== Homo sapiens G protein-activated inward rectifier potassium channel 4 (KCNJ5) ==

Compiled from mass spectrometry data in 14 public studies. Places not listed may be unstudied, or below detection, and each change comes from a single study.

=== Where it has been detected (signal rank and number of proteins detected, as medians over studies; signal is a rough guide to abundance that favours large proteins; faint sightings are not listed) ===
• adrenal gland  #1300 of 6900 (2 studies, 1200 to 1500)
• skin tumor  #1600 of 6500 (1 study)
• pancreas  #2500 of 5500 (2 studies, 1000 to 4100)
• keratinocytes  #2200 of 3800 (1 study)
• anterior lens capsule  #2900 of 5500 (1 study)
• SW480 cells  #3200 of 6400 (2 studies, 2300 to 4200)
• pancreatic islets  #2900 of 4700 (1 study)
• exocrine pancreas  #3700 of 6700 (1 study)
• iPSC-derived macrophages  #4900 of 9100 (1 study)
• exocrine pancreas parenchyma  #4100 of 5900 (1 study)

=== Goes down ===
• adrenal gland tissue from children | adrenocortical tumour vs normal adrenal tissue | 6.2-fold (n=32)
• in vitro polarized macrophages derived from blood monocytes of healthy donors | M1 polarization (LPS + IFN-gamma) vs M2 polarization (IL-4 + IL-13) | quantified only in M2 macrophages (n=3)

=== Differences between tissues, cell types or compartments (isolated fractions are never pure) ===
• Homo sapiens | islets vs exocrine tissue, non-pregnant | 2.5-fold lower (n=6)